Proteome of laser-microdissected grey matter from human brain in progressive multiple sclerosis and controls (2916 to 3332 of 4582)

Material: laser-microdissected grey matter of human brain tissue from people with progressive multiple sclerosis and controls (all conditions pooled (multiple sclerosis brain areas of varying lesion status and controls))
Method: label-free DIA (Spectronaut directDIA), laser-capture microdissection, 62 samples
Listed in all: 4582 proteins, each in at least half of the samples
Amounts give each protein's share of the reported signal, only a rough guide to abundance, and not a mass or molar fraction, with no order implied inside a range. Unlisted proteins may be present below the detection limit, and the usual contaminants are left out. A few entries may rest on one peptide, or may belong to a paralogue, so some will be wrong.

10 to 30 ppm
ABHD6 – Monoacylglycerol lipase ABHD6
ABI3 – ABI gene family member 3
ABRAXAS2 – BRISC complex subunit Abraxas 2
ACAD9 – Complex I assembly factor ACAD9, mitochondrial
ACSBG1 – Long-chain-fatty-acid--CoA ligase ACSBG1
ACSS2 – Acetyl-coenzyme A synthetase, cytoplasmic
ACSS3 – Acyl-CoA synthetase short-chain family member 3, mitochondrial
ADCYAP1R1 – Pituitary adenylate cyclase-activating polypeptide type I receptor
ADGRB2 – Adhesion G protein-coupled receptor B2
ADGRL3 – Adhesion G protein-coupled receptor L3
ADIRF – Adipogenesis regulatory factor
AFDN – Afadin
AGFG2 – Arf-GAP domain and FG repeat-containing protein 2
AGPAT3 – 1-acyl-sn-glycerol-3-phosphate acyltransferase gamma
AIF1 – Allograft inflammatory factor 1
AIFM3 – Apoptosis-inducing factor 3
AKAP1 – A-kinase anchor protein 1, mitochondrial
ALYREF – THO complex subunit 4
AP1S2 – AP complex subunit sigma
APBA2 – Amyloid-beta A4 precursor protein-binding family A member 2
APOH – Beta-2-glycoprotein 1
AQP1 – Aquaporin-1
ARFGEF1 – Brefeldin A-inhibited guanine nucleotide-exchange protein 1
ARFIP1 – Arfaptin-1
ARHGAP35 – Rho GTPase-activating protein 35
ARHGAP39 – Rho GTPase-activating protein 39
ARHGEF6 – Rho guanine nucleotide exchange factor 6
ARVCF – Splicing regulator ARVCF
ASL – Argininosuccinate lyase
ASMTL – Probable bifunctional dTTP/UTP pyrophosphatase/methyltransferase protein
ATG5 – Autophagy protein 5
ATL3 – Atlastin-3
BABAM1 – BRISC and BRCA1-A complex member 1
BABAM2 – BRISC and BRCA1-A complex member 2
BAX – Apoptosis regulator BAX
BCAM – Basal cell adhesion molecule
BCKDK – Branched-chain alpha-ketoacid dehydrogenase kinase
BCL2L2 – Bcl-2-like protein 2
BCS1L – Mitochondrial chaperone BCS1
BLOC1S2 – Biogenesis of lysosome-related organelles complex 1 subunit 2
BNIP1 – Vesicle transport protein SEC20
BOLA2 – BolA-like protein 2
BORCS7 – BLOC-1-related complex subunit 7
BRAF – non-specific serine/threonine protein kinase
BTN3A3 – Butyrophilin subfamily 3 member A3
BUB3 – Mitotic checkpoint protein BUB3
C1QB – Complement C1q subcomponent subunit B
C2CD2 – C2 domain-containing protein 2
CACNA1E – Voltage-dependent R-type calcium channel subunit alpha-1E
CALCOCO1 – Calcium-binding and coiled-coil domain-containing protein 1
CARM1 – Histone-arginine methyltransferase CARM1
CARNS1 – Carnosine synthase 1
CARS2 – Probable cysteine--tRNA ligase, mitochondrial
CAVIN2 – Caveolae-associated protein 2
CBR3 – Carbonyl reductase [NADPH] 3
CBX3 – Chromobox protein homolog 3
CC2D1A – Coiled-coil and C2 domain-containing protein 1A
CCDC124 – Coiled-coil domain-containing protein 124
CCDC22 – Coiled-coil domain-containing protein 22
CCDC51 – Mitochondrial potassium channel
CCDC90B – Coiled-coil domain-containing protein 90B, mitochondrial
CCDC93 – Coiled-coil domain-containing protein 93
CCS – Copper chaperone for superoxide dismutase
CDC42BPA – Serine/threonine-protein kinase MRCK alpha
CDH10 – Cadherin-10
CDH8 – Cadherin-8
CDIP1 – Cell death-inducing p53-target protein 1
CDIPT – CDP-diacylglycerol--inositol 3-phosphatidyltransferase
CDK14 – Cyclin-dependent kinase 14
CDK18 – Cyclin-dependent kinase 18
CDKL5 – Cyclin-dependent kinase-like 5
CELF4 – CUGBP Elav-like family member 4
CIAPIN1 – Anamorsin
CLCN3 – H(+)/Cl(-) exchange transporter 3
CLDND1 – Claudin domain-containing protein 1
CMTM5 – CKLF-like MARVEL transmembrane domain-containing protein 5
CNTN4 – Contactin-4
CNTNAP5 – Contactin-associated protein-like 5
COL6A3 – Collagen alpha-3(VI) chain
COPS7B – COP9 signalosome complex subunit 7b
CP – Ceruloplasmin
CPNE2 – Copine-2
CPSF7 – Cleavage and polyadenylation specificity factor subunit 7
CRIP1 – Cysteine-rich protein 1
CRYZL1 – Quinone oxidoreductase-like protein 1
CTNNA3 – Catenin alpha-3
CUL2 – Cullin-2
CYB5R2 – NADH-cytochrome b5 reductase 2
CYP4X1 – Cytochrome P450 4X1
D2HGDH – D-2-hydroxyglutarate dehydrogenase, mitochondrial
DAAM1 – Disheveled-associated activator of morphogenesis 1
DAB2IP – Disabled homolog 2-interacting protein
DAZAP1 – DAZ-associated protein 1
DCAKD – Dephospho-CoA kinase domain-containing protein
DDHD2 – Triacylglycerol hydrolase DDHD2
DDX19A – ATP-dependent RNA helicase DDX19A
DDX46 – Probable ATP-dependent RNA helicase DDX46
DENND1A – DENN domain-containing protein 1A
DHRS11 – Dehydrogenase/reductase SDR family member 11
DHX30 – ATP-dependent RNA helicase DHX30
DOCK9 – Dedicator of cytokinesis protein 9
DRAP1 – Dr1-associated corepressor
DTX3 – Probable E3 ubiquitin-protein ligase DTX3
ECM1 – Extracellular matrix protein 1
EGLN1 – Egl nine homolog 1
EHD4 – EH domain-containing protein 4
EIF1AY/EIF1AX – Eukaryotic translation initiation factor 1A, Y-chromosomal
EIF2AK2 – Interferon-induced, double-stranded RNA-activated protein kinase
EIF2B3 – Translation initiation factor eIF2B subunit gamma
EIF3E – Eukaryotic translation initiation factor 3 subunit E
EIF3H – Eukaryotic translation initiation factor 3 subunit H
EIF4G3 – Eukaryotic translation initiation factor 4 gamma 3
EMC4 – ER membrane protein complex subunit 4
ENPP6 – Glycerophosphocholine cholinephosphodiesterase ENPP6
EPHX2 – Bifunctional epoxide hydrolase 2
EPN2 – Epsin-2
EPS15 – Epidermal growth factor receptor substrate 15
EXOC2 – Exocyst complex component 2
EXOC5 – Exocyst complex component 5
EXOC6B – Exocyst complex component 6B
F2 – Prothrombin
F8A1 – 40-kDa huntingtin-associated protein
FAM114A2 – Protein FAM114A2
FAM136A – Protein FAM136A
FAM169A – Soluble lamin-associated protein of 75 kDa
FAM177A1 – Protein FAM177A1
FAM210A – Protein FAM210A
FAM234B – Protein FAM234B
FAM3C – Protein FAM3C
FBLN1 – Fibulin-1
FBXO3 – F-box only protein 3
FCSK – L-fucose kinase
FHIP2A – FHF complex subunit HOOK interacting protein 2A
FHIT – Bis(5'-adenosyl)-triphosphatase
FKBP1B – Peptidyl-prolyl cis-trans isomerase FKBP1B
FKBP5 – Peptidyl-prolyl cis-trans isomerase FKBP5
FNTA – Protein farnesyltransferase/geranylgeranyltransferase type-1 subunit alpha
FTO – Alpha-ketoglutarate-dependent dioxygenase FTO
FXR1 – RNA-binding protein FXR1
GABARAPL1 – Gamma-aminobutyric acid receptor-associated protein-like 1
GABRB1 – Gamma-aminobutyric acid receptor subunit beta-1
GAN – Gigaxonin
GBE1 – 1,4-alpha-glucan-branching enzyme
GCSH – Glycine cleavage system H protein, mitochondrial
GDE1 – Glycerophosphodiester phosphodiesterase 1
GFOD1 – Glucose-fructose oxidoreductase domain-containing protein 1
GGH – Gamma-glutamyl hydrolase
GGPS1 – Geranylgeranyl pyrophosphate synthase
GIMAP4 – GTPase IMAP family member 4
GLYR1 – Cytokine-like nuclear factor N-PAC
GOLGA7 – Golgin subfamily A member 7
GOLM2 – Protein GOLM2
GOPC – Golgi-associated PDZ and coiled-coil motif-containing protein
GRM2 – Metabotropic glutamate receptor 2
GSDMA – Gasdermin-A
GSPT2 – Eukaryotic peptide chain release factor GTP-binding subunit ERF3B
GUCY1A1 – Guanylate cyclase soluble subunit alpha-1
GYS1 – Glycogen [starch] synthase, muscle
HAL – Histidine ammonia-lyase
HBS1L – HBS1-like protein
HDDC3 – Guanosine-3',5'-bis(diphosphate) 3'-pyrophosphohydrolase MESH1
HEATR5B – HEAT repeat-containing protein 5B
HEBP2 – Heme-binding protein 2
HERC1 – Probable E3 ubiquitin-protein ligase HERC1
HLA-DRA – HLA class II histocompatibility antigen, DR alpha chain
HMGB2 – High mobility group protein B2
HNRNPUL1 – Heterogeneous nuclear ribonucleoprotein U-like protein 1
HOPX – Homeodomain-only protein
HTATIP2 – Protein HTATIP2
IDI1 – Isopentenyl-diphosphate Delta-isomerase 1
ILDR2 – Immunoglobulin-like domain-containing receptor 2
INPP1 – Inositol polyphosphate 1-phosphatase
INPP5A – Inositol polyphosphate-5-phosphatase A
IQGAP1 – Ras GTPase-activating-like protein IQGAP1
JCHAIN – Immunoglobulin J chain
KATNAL1 – Katanin p60 ATPase-containing subunit A-like 1
KCND3 – A-type voltage-gated potassium channel KCND3
KCNIP4 – Kv channel-interacting protein 4
KCTD8 – BTB/POZ domain-containing protein KCTD8
KDSR – 3-ketodihydrosphingosine reductase
KIF21B – Kinesin-like protein KIF21B
KIF5A – Kinesin-like protein
KLHL22 – Kelch-like protein 22
KPNA1 – Importin subunit alpha-5
LACTB – Serine beta-lactamase-like protein LACTB, mitochondrial
LACTB2 – Endoribonuclease LACTB2
LAMA2 – Laminin subunit alpha-2
LAMP5 – Lysosome-associated membrane glycoprotein 5
LCMT1 – Leucine carboxyl methyltransferase 1
LGALS7 – Galectin-7
LPCAT4 – Lysophospholipid acyltransferase LPCAT4
LPGAT1 – Acyl-CoA:lysophosphatidylglycerol acyltransferase 1
LPP – Lipoma-preferred partner
LRFN5 – Leucine-rich repeat and fibronectin type-III domain-containing protein 5
LRRC7 – Leucine-rich repeat-containing protein 7
LRRFIP2 – Leucine-rich repeat flightless-interacting protein 2
LRRTM1 – Leucine-rich repeat transmembrane neuronal protein 1
LSM14A – Protein LSM14 homolog A
LSM4 – U6 snRNA-associated Sm-like protein LSm4
LSM6 – U6 snRNA-associated Sm-like protein LSm6
LSM8 – U6 snRNA-associated Sm-like protein LSm8
LTN1 – E3 ubiquitin-protein ligase listerin
MAGI2 – Membrane-associated guanylate kinase, WW and PDZ domain-containing protein 2
MAIP1 – m-AAA protease-interacting protein 1, mitochondrial
MANF – Mesencephalic astrocyte-derived neurotrophic factor
MAP2K6 – Dual specificity mitogen-activated protein kinase kinase 6
MAST1 – Microtubule-associated serine/threonine-protein kinase 1
MAVS – Mitochondrial antiviral-signaling protein
MCEE – Methylmalonyl-CoA epimerase, mitochondrial
MESD – LRP chaperone MESD
METAP2 – Methionine aminopeptidase 2
METTL26 – Methyltransferase-like 26
MOB1B/MOB1A – MOB kinase activator 1B
MPV17 – Mitochondrial inner membrane protein Mpv17
MRPL41 – Large ribosomal subunit protein mL41
MRPS28 – Small ribosomal subunit protein bS1m
MTAP – S-methyl-5'-thioadenosine phosphorylase
MTARC1 – Mitochondrial amidoxime-reducing component 1
MTARC2 – Mitochondrial amidoxime reducing component 2
MTFR1L – Mitochondrial fission regulator 1-like
MTIF2 – Translation initiation factor IF-2, mitochondrial
MTM1 – Myotubularin
MTRES1 – Mitochondrial transcription rescue factor 1
MUCL1 – Mucin-like protein 1
MUSTN1 – Musculoskeletal embryonic nuclear protein 1
MYLK – Myosin light chain kinase, smooth muscle
NAA15 – N-alpha-acetyltransferase 15, NatA auxiliary subunit
NASP – Nuclear autoantigenic sperm protein
NCK2 – Cytoplasmic protein NCK2
NCOA5 – Nuclear receptor coactivator 5
NCSTN – Nicastrin
NEMF – Ribosome quality control complex subunit NEMF
NF1 – Neurofibromin
NISCH – Nischarin
NLN – Neurolysin, mitochondrial
NMRAL1 – NmrA-like family domain-containing protein 1
NOL3 – Nucleolar protein 3
NOP58 – Nucleolar protein 58
NPC2 – NPC intracellular cholesterol transporter 2
NPTX2 – Neuronal pentraxin-2
NPY – Pro-neuropeptide Y
NRSN1 – Neurensin-1
NSMF – NMDA receptor synaptonuclear signaling and neuronal migration factor
NT5DC1 – 5'-nucleotidase domain-containing protein 1
NTNG2 – Netrin-G2
NUDT14 – Uridine diphosphate glucose pyrophosphatase NUDT14
NUP54 – Nucleoporin p54
OBSCN – Obscurin
OPA3 – Optic atrophy 3 protein
OPHN1 – Oligophrenin-1
PCDH7 – Protocadherin-7
PCNP – PEST proteolytic signal-containing nuclear protein
PCYOX1L – Prenylcysteine oxidase 1-like
PCYT1A – Choline-phosphate cytidylyltransferase A
PEX11B – Peroxisomal membrane protein 11B
PEX19 – Peroxisomal biogenesis factor 19
PFAS – Phosphoribosylformylglycinamidine synthase
PHAF1 – Phagosome assembly factor 1
PHYHD1 – Phytanoyl-CoA dioxygenase domain-containing protein 1
PIK3R1 – Phosphatidylinositol 3-kinase regulatory subunit alpha
PITPNC1 – Cytoplasmic phosphatidylinositol transfer protein 1
PITPNM1 – Membrane-associated phosphatidylinositol transfer protein 1
PITPNM2 – Membrane-associated phosphatidylinositol transfer protein 2
PLBD2 – Putative phospholipase B-like 2
PLG – Plasminogen
PLGRKT – Plasminogen receptor (KT)
PLSCR4 – Phospholipid scramblase 4
PLXNB1 – Plexin-B1
PMM1 – Phosphomannomutase 1
PNP – Purine nucleoside phosphorylase
PNPLA8 – Calcium-independent phospholipase A2-gamma
POLR2B – DNA-directed RNA polymerase II subunit RPB2
PPCS – Phosphopantothenate--cysteine ligase
PPFIA1 – Liprin-alpha-1
PPIL3 – Peptidyl-prolyl cis-trans isomerase-like 3
PPM1B – Protein phosphatase 1B
PPM1E – Protein phosphatase 1E
PPP1R14C – Protein phosphatase 1 regulatory subunit 14C
PPP1R2 – Protein phosphatase inhibitor 2
PPP1R21 – Protein phosphatase 1 regulatory subunit 21
PPP2R2C – Serine/threonine-protein phosphatase 2A 55 kDa regulatory subunit B gamma isoform
PRKAB2 – 5'-AMP-activated protein kinase subunit beta-2
PRP4K – Serine/threonine-protein kinase PRP4 homolog
PRPS2 – Ribose-phosphate pyrophosphokinase 2
PRXL2B – Prostamide/prostaglandin F synthase
PSMD10 – 26S proteasome non-ATPase regulatory subunit 10
PSMD5 – 26S proteasome non-ATPase regulatory subunit 5
PTBP1 – Polypyrimidine tract-binding protein 1
PTBP2 – Polypyrimidine tract-binding protein 2
PTEN – Phosphatidylinositol 3,4,5-trisphosphate 3-phosphatase and dual-specificity protein phosphatase PTEN
PTGFRN – Prostaglandin F2 receptor negative regulator
PTPRE – Receptor-type tyrosine-protein phosphatase epsilon
PTPRJ – Receptor-type tyrosine-protein phosphatase eta
PTPRN2 – Receptor-type tyrosine-protein phosphatase N2
PTPRT – Receptor-type tyrosine-protein phosphatase T
PUDP – Pseudouridine-5'-phosphatase
R3HDM2 – R3H domain-containing protein 2
RAB11FIP2 – Rab11 family-interacting protein 2
RAB8A – Ras-related protein Rab-8A
RAE1 – mRNA export factor RAE1
RALBP1 – RalA-binding protein 1
RANBP9 – Ran-binding protein 9
RAPH1 – Ras-associated and pleckstrin homology domains-containing protein 1
RASA2 – Ras GTPase-activating protein 2
RBFOX1 – RNA binding protein fox-1 homolog 1
REPS1 – RalBP1-associated Eps domain-containing protein 1
RFK – Riboflavin kinase
RFTN1 – Raftlin
RGN – Regucalcin
RGS14 – Regulator of G-protein signaling 14
RGS17 – Regulator of G-protein signaling 17
RLBP1 – Retinaldehyde-binding protein 1
RNF141 – RING finger protein 141
RNMT – mRNA cap guanine-N(7) methyltransferase
RNPS1 – RNA-binding protein with serine-rich domain 1
RO60 – RNA-binding protein RO60
ROMO1 – Reactive oxygen species modulator 1
RPL21 – Large ribosomal subunit protein eL21
RRAGC – Ras-related GTP-binding protein C
RRAS – Ras-related protein R-Ras
RRM2B – Ribonucleoside-diphosphate reductase subunit M2 B
RTL8C – Retrotransposon Gag-like protein 8C
RWDD1 – RWD domain-containing protein 1
SAMHD1 – Deoxynucleoside triphosphate triphosphohydrolase SAMHD1
SARNP – SAP domain-containing ribonucleoprotein
SART3 – Spliceosome associated factor 3, U4/U6 recycling protein
SCN1A – Sodium channel protein type 1 subunit alpha
SCO2 – Protein SCO2 homolog, mitochondrial
SDC3 – Syndecan-3
SDCBP – Syntenin-1
SERPINB5 – Serpin B5
SERPINE2 – Glia-derived nexin
SERPINF1 – Pigment epithelium-derived factor
SERPINI1 – Neuroserpin
SESTD1 – SEC14 domain and spectrin repeat-containing protein 1
SETD7 – Histone-lysine N-methyltransferase SETD7
SEZ6L – Seizure 6-like protein
SH2D5 – SH2 domain-containing protein 5
SHFL – Shiftless antiviral inhibitor of ribosomal frameshifting protein
SHPK – Sedoheptulokinase
SIK3 – Serine/threonine-protein kinase SIK3
SKIC2 – Superkiller complex protein 2
SKIC8 – Superkiller complex protein 8
SLC15A2 – Solute carrier family 15 member 2
SLC16A2 – Monocarboxylate transporter 8
SLC25A20 – Mitochondrial carnitine/acylcarnitine carrier protein
SLC25A24 – Mitochondrial adenyl nucleotide antiporter SLC25A24
SLC27A1 – Long-chain fatty acid transport protein 1
SLC4A1 – Band 3 anion transport protein
SLITRK1 – SLIT and NTRK-like protein 1
SMARCE1 – SWI/SNF-related matrix-associated actin-dependent regulator of chromatin subfamily E member 1
SMPD3 – Sphingomyelin phosphodiesterase 3
SNRNP40 – U5 small nuclear ribonucleoprotein 40 kDa protein
SNRPA – U1 small nuclear ribonucleoprotein A
SNRPGP15/SNRPG – Putative small nuclear ribonucleoprotein G-like protein 15
SNX15 – Sorting nexin-15
SORBS3 – Vinexin
SPG7 – Mitochondrial inner membrane m-AAA protease component paraplegin
SPIRE1 – Protein spire homolog 1
SQOR – Sulfide:quinone oxidoreductase, mitochondrial
SSH3 – Protein phosphatase Slingshot homolog 3
SSR4 – Translocon-associated protein subunit delta
STARD10 – START domain-containing protein 10
STAU1 – Double-stranded RNA-binding protein Staufen homolog 1
STK11 – Serine/threonine-protein kinase STK11
STRADA – STE20-related kinase adapter protein alpha
STRN3 – Striatin-3
STT3B – Dolichyl-diphosphooligosaccharide--protein glycosyltransferase subunit STT3B
STX4 – Syntaxin-4
SUMO1 – Small ubiquitin-related modifier 1
SUPT16H – FACT complex subunit SPT16
SURF1 – Surfeit locus protein 1
SYNM – Synemin
TANC2 – Protein TANC2
TAPT1 – Transmembrane anterior posterior transformation protein 1 homolog
TBRG4 – FAST kinase domain-containing protein 4
THRAP3 – Thyroid hormone receptor-associated protein 3
THUMPD1 – THUMP domain-containing protein 1
TJP2 – Tight junction protein 2
TMCO1 – Calcium load-activated calcium channel
TMED4 – Transmembrane emp24 domain-containing protein 4
TMED8 – Protein TMED8
TMEM222 – Transmembrane protein 222
TMEM43 – Transmembrane protein 43
TMEM70 – Transmembrane protein 70, mitochondrial
TMEM9B – Transmembrane protein 9B
TP53BP1 – TP53-binding protein 1
TPBG – Trophoblast glycoprotein
TPM2 – Tropomyosin beta chain
TPR – Nucleoprotein TPR
TRA2A – Transformer-2 protein homolog alpha
TRAPPC5 – Trafficking protein particle complex subunit 5
TRIM32 – E3 ubiquitin-protein ligase TRIM32
TRMT112 – Multifunctional methyltransferase subunit TRM112-like protein
TSC22D4 – TSC22 domain family protein 4
TTC7B – Tetratricopeptide repeat protein 7B
TUBG1 – Tubulin gamma-1 chain
TUSC2 – Tumor suppressor candidate 2
UBAP2L – Ubiquitin-associated protein 2-like
UBE2Z – Ubiquitin-conjugating enzyme E2 Z
UFSP2 – Ufm1-specific protease 2
URM1 – Ubiquitin-related modifier 1
USP46 – Ubiquitin carboxyl-terminal hydrolase 46
VCPIP1 – Deubiquitinating protein VCPIP1
VPS25 – Vacuolar protein-sorting-associated protein 25
VPS28 – Vacuolar protein sorting-associated protein 28 homolog
VPS33A – Vacuolar protein sorting-associated protein 33A
VPS50 – Syndetin
VPS53 – Vacuolar protein sorting-associated protein 53 homolog
VTI1B – Vesicle transport through interaction with t-SNAREs homolog 1B
VWA8 – von Willebrand factor A domain-containing protein 8
WDFY1 – WD repeat and FYVE domain-containing protein 1
XPOT – Exportin-T
YARS2 – Tyrosine--tRNA ligase, mitochondrial
ZC3H15 – Zinc finger CCCH domain-containing protein 15
ZFR – Zinc finger RNA-binding protein
ZFYVE21 – Zinc finger FYVE domain-containing protein 21